**Effect of combretastatin A4 on TurboID-SCAPER proximity labelling in human HEK293 cells**

Combretastatin A4 depolymerizes microtubules, raising free tubulin and triggering degradation of tubulin mRNAs through TTC5, SCAPER and the CCR4-NOT complex. TurboID-SCAPER cells were treated with combretastatin A4 or left untreated, then labelled with biotin. Biotinylated proteins were captured on streptavidin.

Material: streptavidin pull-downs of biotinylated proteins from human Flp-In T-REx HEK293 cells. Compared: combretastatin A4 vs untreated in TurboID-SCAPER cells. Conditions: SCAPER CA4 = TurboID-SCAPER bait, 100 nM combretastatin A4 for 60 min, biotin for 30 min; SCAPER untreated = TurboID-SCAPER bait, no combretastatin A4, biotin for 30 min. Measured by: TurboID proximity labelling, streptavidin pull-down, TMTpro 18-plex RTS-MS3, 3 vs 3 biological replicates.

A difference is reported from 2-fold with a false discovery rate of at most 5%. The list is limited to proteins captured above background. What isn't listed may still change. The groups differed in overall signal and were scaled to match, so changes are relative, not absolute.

Of 1140 proteins compared, 4 were higher and 1 lower in “SCAPER CA4” than in “SCAPER untreated”.

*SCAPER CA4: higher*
gene_name,protein,factor,same_direction_in
CLIP1,CAP-Gly domain-containing linker protein 1,4.7×,3/3
TUBA1B,Tubulin alpha-1B chain,2.5×,3/3
TOB2,Protein Tob2,2.1×,3/3
TUBA1C,Tubulin alpha-1C chain,2.1×,3/3

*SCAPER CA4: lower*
gene,name,factor,same_direction_in
SERBP1,SERPINE1 mRNA-binding protein 1,2.7×,3/3

After the drug, SCAPER labels more alpha-tubulin and the CCR4-NOT-associated factor TOB2, which fits its recruitment to tubulin-synthesizing ribosomes during autoregulation. CLIP1 also rises. CLIP1 normally tracks microtubule plus ends and is probably released into the cytosol when microtubules depolymerize.